Homo sapiens RAB27A, Ras-related protein Rab-27A (entries 1 to 228 of 685)

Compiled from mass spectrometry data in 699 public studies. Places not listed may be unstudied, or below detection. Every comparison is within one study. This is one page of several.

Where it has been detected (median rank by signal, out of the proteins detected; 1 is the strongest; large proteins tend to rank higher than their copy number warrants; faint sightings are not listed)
pheochromocytoma cells [no. 59 of 3600 (1 study)]
blood neutrophils [no. 160 of 3500 (10 studies, middle half 150 to 210)]
CD8+ CAR-T cells [no. 280 of 6400 (1 study)]
MNT-1 cells [no. 270 of 5800 (2 studies, 110 to 430)]
neutrophils [no. 190 of 2900 (5 studies, 150 to 720)]
vertebra [no. 320 of 5700 (1 study)]
vertebra bone marrow [no. 320 of 5400 (1 study)]
low-density neutrophils [no. 250 of 3200 (1 study)]
pelvis [no. 330 of 5400 (1 study)]
semen [no. 160 of 1300 (2 studies, 81 to 250)]
K029A cells [no. 390 of 6600 (1 study)]
pelvis bone marrow [no. 370 of 5500 (1 study)]
sperm [no. 320 of 4000 (7 studies, 97 to 1600)]
gingival crevicular fluid (Homo sapiens with microbial community) [no. 260 of 2500 (1 study)]
prostate [no. 380 of 4700 (2 studies, 360 to 400)]
iris [no. 310 of 2800 (1 study)]
colon goblet cells [no. 500 of 6800 (1 study)]
peripheral blood AML blasts [no. 500 of 5500 (1 study)]
bone marrow [no. 420 of 3800 (2 studies, 380 to 460)]
CD4+ CAR-T cells [no. 540 of 5100 (1 study)]
MM6 cells [no. 610 of 5900 (1 study)]
peripheral blood leukemia cells [no. 620 of 5600 (3 studies, 580 to 830)]
H441 cells [no. 730 of 7600 (3 studies, 720 to 1200)]
SK-MEL-28 cells [no. 740 of 7000 (2 studies, 570 to 910)]
leukocytes [no. 260 of 880 (1 study)]
monocytes (Homo sapiens with Zika virus) [no. 480 of 2800 (1 study)]
vertebral bone marrow [no. 260 of 760 (1 study)]
intermediate monocytes [no. 650 of 4100 (1 study)]
H460 cells [no. 840 of 6500 (1 study)]
rectal cancer [no. 680 of 4000 (1 study)]
oral squamous cell carcinoma [no. 760 of 4600 (1 study)]
Mono-Mac-6 cells [no. 890 of 6000 (1 study)]
U937 cells [no. 850 of 5400 (6 studies, 400 to 3200)]
exocrine pancreas [no. 890 of 5800 (2 studies, 870 to 910)]
451Lu cells [no. 740 of 4000 (1 study)]
ML-2 cells [no. 920 of 5800 (1 study)]
temporal cortex [no. 890 of 5300 (1 study)]
germinal vesicle oocytes [no. 1000 of 6000 (1 study)]
MV4-11 cells [no. 1000 of 6300 (6 studies, 600 to 1200)]
Burkitt lymphoma tumor [no. 940 of 4900 (1 study)]
2-cell embryo [no. 1000 of 6100 (1 study)]
monocytes [no. 730 of 2900 (4 studies, 430 to 1000)]
U-87 MG cells [no. 1200 of 7400 (3 studies, 1000 to 2600)]
PLB-985 cells [no. 1100 of 5900 (1 study)]
thrombus [no. 670 of 2300 (1 study)]
paraganglioma [no. 820 of 3500 (1 study)]
PL-21 cells [no. 1100 of 5700 (1 study)]
KMS-34 cells [no. 960 of 4700 (1 study)]
CD4+ T cells [no. 1000 of 5200 (4 studies, 540 to 1800)]
bile duct [no. 990 of 4600 (1 study)]
oocytes [no. 640 of 1900 (1 study)]
skull bone marrow [no. 990 of 4300 (1 study)]
K562 cells [no. 1200 of 6000 (22 studies, middle half 840 to 1700)]
SKM-1 cells [no. 1200 of 6000 (1 study)]
leukemic stem/progenitor cells [no. 1300 of 7800 (1 study)]
endothelial colony forming cells [no. 1400 of 8300 (1 study)]
3D bone model [no. 890 of 3300 (1 study)]
ABC-1 cells [no. 890 of 3300 (1 study)]
drain fluid [no. 590 of 1500 (1 study)]
surgical drain fluid [no. 640 of 1700 (1 study)]
articular chondrocytes [no. 1300 of 7200 (1 study)]
SK-MEL-2 cells [no. 1300 of 6600 (1 study)]
transplanted colon organoids [no. 1100 of 4700 (1 study)]
EOL-1 cells [no. 1200 of 5900 (1 study)]
peripheral blood mononuclear cells [no. 1300 of 5900 (5 studies, 790 to 3400)]
skin mast cells [no. 900 of 2900 (1 study)]
skull [no. 1100 of 4200 (2 studies, 540 to 1700)]
LPS141 cells [no. 1400 of 6600 (1 study)]
wound fluid [no. 470 of 750 (1 study)]
MUTZ-3 cells [no. 1100 of 4200 (1 study)]
OMM2.5 cells [no. 1000 of 3400 (1 study)]
CD4+CCR6+ T cells [no. 1200 of 5000 (1 study)]
mural thrombus [no. 730 of 1700 (1 study)]
NB4 cells [no. 1200 of 4900 (2 studies, 620 to 1800)]
lymphoma cell lines [no. 1700 of 9100 (1 study)]
T cells [no. 1100 of 3900 (6 studies, 640 to 1600)]
THP-1 cells [no. 1300 of 5000 (16 studies, middle half 750 to 1600)]
THP-1 cells (Homo sapiens with Semliki Forest virus) [no. 1300 of 4900 (1 study)]
liver endothelial cells [no. 1700 of 8400 (1 study)]
uterine fluid [no. 900 of 2400 (1 study)]
AML blasts [no. 1400 of 5800 (2 studies, 750 to 2000)]
saliva [no. 520 of 790 (1 study)]
LOUCY cells [no. 1100 of 3600 (1 study)]
retinal pigment epithelium [no. 1600 of 7100 (1 study)]
honeycomb cyst airway [no. 1100 of 3500 (1 study)]
brain endothelial cells [no. 1800 of 8500 (1 study)]
melanoma [no. 1700 of 7300 (3 studies, 1300 to 1800)]
acute myeloid leukemia cells [no. 1300 of 4300 (1 study)]
mobilized peripheral blood CD34+ cells [no. 1800 of 8300 (1 study)]
MOLM-13 cells [no. 1500 of 5800 (3 studies, 1300 to 2400)]
colon mucosa [no. 1300 of 4200 (3 studies, 1300 to 1700)]
pancreatic tumor epithelium [no. 1100 of 3200 (1 study)]
craniopharyngioma [no. 1200 of 3600 (1 study)]
PEO1 cells [no. 1600 of 6300 (1 study)]
colon [no. 1300 of 4300 (6 studies, 900 to 1500)]
HMy2.C1R cells [no. 1800 of 7700 (1 study)]
CD8+ T cells [no. 1000 of 2600 (3 studies, 520 to 1200)]
lung endothelial cells [no. 1900 of 8500 (1 study)]
KG-1 cells [no. 1600 of 6000 (1 study)]
kidney endothelial cells [no. 1900 of 8500 (1 study)]
NCI-H660 cells [no. 2000 of 9500 (1 study)]
pancreas [no. 1200 of 3600 (6 studies, 540 to 1500)]
granulosa cells [no. 1400 of 4600 (2 studies, 990 to 1800)]
CD34+ bone marrow cells [no. 1300 of 4100 (1 study)]
OCI-AML2 cells [no. 1500 of 5200 (2 studies, 1200 to 1800)]
adipose tissue mast cells [no. 1100 of 3000 (1 study)]
AML cells [no. 1600 of 5800 (4 studies, 580 to 2000)]
ileum [no. 1300 of 3500 (1 study)]
thyroid gland [no. 1400 of 4100 (2 studies, 1300 to 1400)]
lung [no. 1600 of 5300 (6 studies, 930 to 2400)]
tumor pericytes [no. 1600 of 5600 (1 study)]
lung tumor [no. 1700 of 5700 (4 studies, 1100 to 2700)]
C1R cells [no. 1000 of 2200 (1 study)]
colorectal tumor [no. 1700 of 6100 (3 studies)]
macrophages [no. 1300 of 3600 (2 studies, 1200 to 1500)]
iPSC-derived astrocytes [no. 1800 of 6800 (3 studies, 600 to 3500)]
aortic endothelial cells [no. 1800 of 6100 (2 studies, 1700 to 1800)]
cardiac endothelial cells [no. 2100 of 8400 (1 study)]
EGI-1 cells [no. 1700 of 5800 (1 study)]
activated CD4+ T cells [no. 1300 of 3400 (1 study)]
monocyte-derived macrophages [no. 1700 of 5700 (6 studies, 1200 to 2200)]
U1 cells (Homo sapiens with Human immunodeficiency virus 1) [no. 1800 of 6400 (1 study)]
colorectal adenoma [no. 1600 of 5200 (2 studies, 1600 to 1700)]
skin [no. 1600 of 4700 (4 studies, 1400 to 1700)]
stem cell-derived cardiomyocyte aggregates [no. 1400 of 4000 (1 study)]
cholangiocytes [no. 2000 of 7500 (1 study)]
MDA-MB-415 cells [no. 1500 of 4000 (1 study)]
jejunal enterocytes [no. 1800 of 6200 (1 study)]
CD3+ T cells [no. 1300 of 3100 (1 study)]
fibroblastic foci [no. 1200 of 2700 (1 study)]
feces (microbial community with Homo sapiens) [no. 930 of 1600 (1 study)]
THP-1 macrophages [no. 1800 of 5500 (6 studies, 800 to 3500)]
synovial membrane [no. 2000 of 7000 (1 study)]
OV231 cells [no. 2000 of 7200 (1 study)]
esophagus [no. 1600 of 4600 (4 studies, 1100 to 2300)]
NCI-H1975 cells [no. 1800 of 5500 (2 studies, 1400 to 2200)]
HT-1080 cells [no. 2000 of 6600 (4 studies, 1600 to 3800)]
induced regulatory T cells [no. 1400 of 3500 (1 study)]
urine [no. 1200 of 2300 (1 study)]
bone marrow stromal stem cells [no. 1500 of 3700 (1 study)]
blood outgrowth endothelial cells [no. 2200 of 8300 (1 study)]
pancreatic tumor [no. 1800 of 5100 (4 studies, 1600 to 2200)]
hepatocyte-like cells [no. 1400 of 3300 (1 study)]
thoracic aorta [no. 2100 of 6800 (1 study)]
skin-derived mast cells [no. 1600 of 4100 (1 study)]
MOLT-16 cells [no. 1500 of 3400 (1 study)]
melanoma tumor [no. 1300 of 2700 (1 study)]
exocrine pancreas parenchyma [no. 1900 of 5900 (1 study)]
fibroblasts [no. 2100 of 6800 (5 studies, 250 to 4300)]
blood platelets [no. 1500 of 3700 (2 studies, 1200 to 1800)]
placenta barrier model [no. 2100 of 7000 (1 study)]
MM.1S cells [no. 1900 of 5600 (8 studies, middle half 1600 to 2200)]
SeAx cells [no. 1500 of 3500 (1 study)]
pancreatic neuroendocrine neoplasm [no. 2100 of 7000 (1 study)]
HL-60 cells [no. 1900 of 5400 (5 studies, 920 to 3600)]
bone marrow plasma cells [no. 2000 of 5900 (1 study)]
SNU-387 cells [no. 2100 of 6300 (2 studies, 1400 to 2700)]
breast [no. 2100 of 6600 (2 studies, 1600 to 2600)]
LP-1 cells [no. 2400 of 8100 (1 study)]
occipital artery [no. 1700 of 4200 (1 study)]
pancreatic islets [no. 1800 of 4700 (3 studies, 540 to 3200)]
nasal mucosa [no. 1700 of 4000 (1 study)]
N/TERT-1 keratinocytes [no. 2200 of 6900 (1 study)]
liver metastasis [no. 2300 of 7000 (1 study)]
kidney [no. 1800 of 4600 (2 studies, 720 to 3000)]
nasal epithelium ALI culture (Homo sapiens with Severe acute respiratory syndrome coronavirus 2) [no. 1800 of 4300 (1 study)]
CCRF-CEM cells [no. 1600 of 3600 (1 study)]
SIG-M5 cells [no. 2100 of 5800 (1 study)]
temporal lobe [no. 1700 of 3800 (1 study)]
liver spheroids [no. 2100 of 5900 (1 study)]
nasal epithelium ALI culture [no. 1800 of 4300 (1 study)]
lung alveoli [no. 1200 of 1700 (1 study)]
iPSC-derived retinal pigment epithelium [no. 2400 of 7600 (1 study)]
DKFZ-BT66 cells [no. 2100 of 5700 (1 study)]
memory T cells [no. 2100 of 5500 (1 study)]
NCI-H2030 cells [no. 2100 of 5600 (2 studies, 1200 to 3000)]
tear fluid [no. 1600 of 3200 (2 studies, 1400 to 1700)]
pleura [no. 2100 of 5500 (1 study)]
peripheral blood leukocytes [no. 1800 of 4100 (1 study)]
bone marrow leukemic blasts [no. 1300 of 2200 (1 study)]
T2 cells [no. 2000 of 4700 (1 study)]
stem cell-derived islets [no. 2000 of 4700 (1 study)]
platelets [no. 1800 of 3800 (2 studies, 1600 to 1900)]
EBC-1 cells [no. 2000 of 5000 (2 studies, 1500 to 2600)]
liver [no. 2000 of 4800 (16 studies, middle half 1600 to 2400)]
PEER cells [no. 1700 of 3400 (1 study)]
liver sinusoidal endothelial cells [no. 2400 of 6800 (1 study)]
JHOC-5 cells [no. 2400 of 6900 (2 studies, 2300 to 2500)]
SU.86.86 cells [no. 2600 of 7900 (1 study)]
jejunal mucosa [no. 2400 of 6400 (1 study)]
LX-2 cells [no. 2500 of 7300 (2 studies, 2200 to 2900)]
umbilical cord blood [no. 1400 of 2200 (1 study)]
KG-1a cells [no. 2300 of 6000 (1 study)]
regulatory T cells [no. 1700 of 3100 (1 study)]
bladder cancer cell lines [no. 2100 of 4900 (1 study)]
metastatic pancreatic ductal adenocarcinoma tumor [no. 2500 of 7000 (1 study)]
pancreatic β-like cell spheroids [no. 1500 of 2400 (1 study)]
thyroid [no. 1400 of 2200 (1 study)]
mature monocyte-derived dendritic cells (Homo sapiens with human herpesvirus 1) [no. 1900 of 3800 (1 study)]
HFE145 cells [no. 1500 of 2400 (1 study)]
blood [no. 1800 of 3400 (1 study)]
mature monocyte-derived dendritic cells [no. 1900 of 3800 (1 study)]
hepatocytes [no. 2000 of 4300 (6 studies, 1300 to 2400)]
MFM223 and MDA-MB-231 cells [no. 2600 of 6900 (1 study)]
SD-1 cells [no. 2300 of 5700 (1 study)]
temporal artery [no. 2000 of 4200 (1 study)]
dermal microvascular endothelial cells [no. 2600 of 6700 (2 studies, 1400 to 3700)]
NB1 cells [no. 2900 of 8300 (2 studies, 1900 to 3900)]
RERF-LC-KJ cells [no. 1800 of 3300 (1 study)]
DU145 cells [no. 2500 of 6200 (2 studies, 2000 to 3000)]
proximal tubular epithelial cells [no. 2500 of 6400 (1 study)]
SUP-T1 cells [no. 1800 of 3100 (1 study)]
intestine [no. 1600 of 2600 (1 study)]
HFFF2 cells (Homo sapiens with Human betaherpesvirus 5) [no. 2600 of 6800 (1 study)]
LS1034 cells [no. 2900 of 7900 (1 study)]
infrarenal aorta [no. 1600 of 2300 (1 study)]
primary hepatocytes [no. 2400 of 5400 (2 studies, 2000 to 2800)]
MCF7 and T47D cells [no. 2800 of 7400 (1 study)]
astrocytes (Homo sapiens with Human immunodeficiency virus 1 with Severe acute respiratory syndrome coronavirus 2) [no. 2400 of 5600 (1 study)]
monocyte-derived mature dendritic cells (Homo sapiens with Human alphaherpesvirus 1) [no. 2000 of 3900 (1 study)]
astrocytes [no. 2400 of 5600 (1 study)]
OCI-AML3 cells [no. 2100 of 4300 (3 studies, 2000 to 2500)]
Jurkat cells [no. 2800 of 7500 (9 studies, middle half 2400 to 4000)]
CD34+ hematopoietic stem/progenitor cells [no. 2700 of 7000 (1 study)]
mature monocyte-derived dendritic cells (Homo sapiens with human herpesvirus 2) [no. 2000 of 3800 (1 study)]
brain microvascular endothelial cells [no. 2400 of 5100 (4 studies, 2100 to 2600)]
epithelium overlying fibroblastic foci [no. 1700 of 2500 (1 study)]
WM239A cells [no. 2800 of 7200 (1 study)]